## PF3D7_1423700 (NTF2 domain-containing protein), Plasmodium falciparum

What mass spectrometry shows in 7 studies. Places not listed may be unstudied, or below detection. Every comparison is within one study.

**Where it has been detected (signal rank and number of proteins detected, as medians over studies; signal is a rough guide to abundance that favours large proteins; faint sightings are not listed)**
gametocytes | #180 of 4300 (1 study)
cultured cells | #450 of 3800 (2 studies, 340 to 560)
asexual blood stage (Plasmodium falciparum with Homo sapiens) | #1000 of 5900 (1 study)
stage V gametocytes | #1500 of 2300 (1 study)
cultured cells (Plasmodium falciparum with Homo sapiens) | #1700 of 2500 (1 study)

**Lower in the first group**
Plasmodium falciparum gametocytes in cultured human red blood cells; GD1 knockout vs wild type, day 5: 2-fold (n=5)

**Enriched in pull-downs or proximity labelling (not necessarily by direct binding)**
streptavidin pull-downs from Plasmodium falciparum PfPhIL1-BirA-GFP blood-stage parasites vs streptavidin pull-downs from Plasmodium falciparum 3D7 blood-stage parasites; PhIL1-BirA-GFP with biotin vs wild-type 3D7 with biotin: 2.2-fold (n=2)
streptavidin pull-downs from Plasmodium falciparum 3D7-iGP stage III gametocytes grown in human erythrocytes; SPM3-BirA*-GFP pull-down vs parental control pull-down: 4.5-fold (n=3)